# LOG8, Cytokinin riboside 5'-monophosphate phosphoribohydrolase LOG8 in Arabidopsis thaliana [Q84MC2]

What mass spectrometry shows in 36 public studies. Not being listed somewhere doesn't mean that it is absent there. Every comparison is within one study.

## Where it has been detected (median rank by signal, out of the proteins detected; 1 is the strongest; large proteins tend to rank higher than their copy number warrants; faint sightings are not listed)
* cell suspension culture; #1400 of 4800 (1 study)
* seedling; #1900 of 4900 (11 studies, middle half 1400 to 2200)
* whole plant; #2100 of 4600 (5 studies, 2100 to 2600)
* cultured cells; #2200 of 4700 (2 studies, 840 to 3500)
* leaf; #1800 of 3100 (6 studies, 1500 to 2300)
* rosette; #2200 of 4000 (2 studies, 1200 to 3200)
* root; #3000 of 7100 (4 studies, 2000 to 4300)
* shoot; #2500 of 4400 (5 studies, 2000 to 2600)
* leaf epidermis (Arabidopsis thaliana with Fusarium graminearum); #2500 of 3600 (1 study)
* leaf epidermis; #2500 of 3700 (1 study)

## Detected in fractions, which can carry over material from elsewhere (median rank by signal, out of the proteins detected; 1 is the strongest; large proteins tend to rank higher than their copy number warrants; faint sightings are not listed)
* cell suspension culture, soluble fraction; #330 of 6000 (1 study)

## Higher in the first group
* hypk-3 mutant vs wild type [leaves of Arabidopsis thaliana plants]: 1.5× (n=3)
* 150 mM NaCl for 2 days vs untreated, in Col-0 [seedlings of Arabidopsis thaliana Col-0]: 6× (n=3)
* nitrogen starvation vs control with nitrogen [Arabidopsis thaliana Col-0 plants]: 2.6× (n=4)
* nitrogen starvation vs control with nitrogen, in atg5 knockout [Arabidopsis thaliana plants]: 2.8× (n=4)
* nitrogen starvation vs control with nitrogen, in atg7 knockout [Arabidopsis thaliana plants]: 3× (n=4)
* carbon starvation vs control with carbon, in atg8 nine-gene mutant [Arabidopsis thaliana plants]: 1.5× (n=4)
* nitrogen starvation vs control with nitrogen, in atg8 nine-gene mutant [Arabidopsis thaliana plants]: 2.6× (n=4)